**Putative NADH dehydrogenase/NAD(P)H nitroreductase H16_A1142 (nfnB1), Cupriavidus necator**

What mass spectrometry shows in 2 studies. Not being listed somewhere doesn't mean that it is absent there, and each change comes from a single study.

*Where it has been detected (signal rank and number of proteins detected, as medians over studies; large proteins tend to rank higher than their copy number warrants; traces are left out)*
- cultured cells  no. 810 of 3100 (2 studies, 750 to 870)

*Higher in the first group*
- Cupriavidus necator H16 cells from substrate-limited chemostats; dilution rate 0.25 per h vs 0.05 per h, both formate-limited: 2.5× (n=4)

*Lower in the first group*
- Cupriavidus necator H16 strain 2071 autotrophic cultures; 5% CO2 vs 0.05% CO2: 3× (n=3)